Title: MGAL_10B002755, DnaJ homolog subfamily B member 11 in Mytilus galloprovincialis

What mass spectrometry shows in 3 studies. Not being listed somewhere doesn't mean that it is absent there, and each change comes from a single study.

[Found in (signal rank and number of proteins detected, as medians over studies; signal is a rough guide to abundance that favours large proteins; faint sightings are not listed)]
- oocytes	rank 420 of 2700 (1 study)
- gill	rank 730 of 3600 (1 study)
- hemocytes	rank 580 of 1100 (1 study)